Homo sapiens ZNF296 (Zinc finger protein 296) [Q8WUU4]

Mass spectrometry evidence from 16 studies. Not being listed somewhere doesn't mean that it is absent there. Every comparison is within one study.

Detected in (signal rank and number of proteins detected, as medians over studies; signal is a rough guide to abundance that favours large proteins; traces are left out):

- SEM cells | no. 4700 of 8100 (1 study)
- NCI-H929 cells | no. 5200 of 8500 (1 study)
- JJN-3 cells | no. 5200 of 8400 (1 study)
- RC-K8 cells | no. 5100 of 7800 (1 study)
- OCI-Ly1 cells | no. 5200 of 7900 (1 study)

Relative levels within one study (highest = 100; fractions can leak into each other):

- MHH-CALL-4 cells 100, TANOUE cells 87, COG-LL-402h cells 79, NALL-1 cells 76, down to A3 cells 8

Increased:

- EBV infection (2 days) vs uninfected — primary B cells isolated from human peripheral blood and cultured — 1.6× (n=3)
- MLN4924 (2 µM, 24 h) vs DMSO — human HEK293T cells — 2.7× (n=3)
- day 4 of differentiation vs day 0 iPSCs — human Ff-I01 iPSCs differentiated into hepatocyte-like cells in 2D culture — 7× (n=2)

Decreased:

- doxycycline-induced SPG7 E409Q vs uninduced (DMSO) — human HEK cells with inducible His-tagged SPG7 — 1.5× (n=5)
- DOT1L inhibitor plus EZH2 inhibitor vs DMSO — human OCI-Ly18 diffuse large B cell lymphoma cells — 1.8× (n=4)
- hypoxia vs normoxia, both at pH 7.4 — human SW1222 colorectal cancer cells — 3.4× (n=3)
- 2% DMSO vs N2B27 medium without DMSO — human naive pluripotent stem cells differentiated in 2D culture toward trophectoderm — 2.2×

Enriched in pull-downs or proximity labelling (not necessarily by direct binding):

- HDAC1-FLAG pull-down vs control pull-down — anti-FLAG pull-downs from human HAP1 cells — quantified only in HDAC1-FLAG (n=3)
- MBD3-3xFLAG pull-down vs untagged control pull-down — anti-FLAG pull-downs from nuclear extract of human induced pluripotent stem cells — quantified only in MBD3-FLAG (n=3)

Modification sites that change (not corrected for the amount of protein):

- S52 phosphorylation (Q8WUU4): 30 min anti-IgM stimulation vs unstimulated, both with DMSO solvent — human BL-2 Burkitt lymphoma cells — 2.5× higher (n=2)
- S69 phosphorylation (Q8WUU4): 10% serum (10 min) vs untreated — human DLD-1 cells — 2.7× higher (n=4)
- T409 phosphorylation (Q8WUU4): 30 min anti-IgM stimulation vs unstimulated, both with DMSO solvent — human BL-2 Burkitt lymphoma cells — 5× lower (n=2)